map2k2, Dual specificity mitogen-activated protein kinase kinase 2 in Danio rerio [Q1LY62]

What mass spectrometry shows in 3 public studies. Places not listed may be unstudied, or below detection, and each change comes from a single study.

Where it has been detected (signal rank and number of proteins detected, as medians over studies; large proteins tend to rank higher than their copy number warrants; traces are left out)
  embryo; no. 2000 of 7700 (1 study)
  liver; no. 1700 of 5200 (1 study)
  larva; no. 2600 of 6000 (1 study)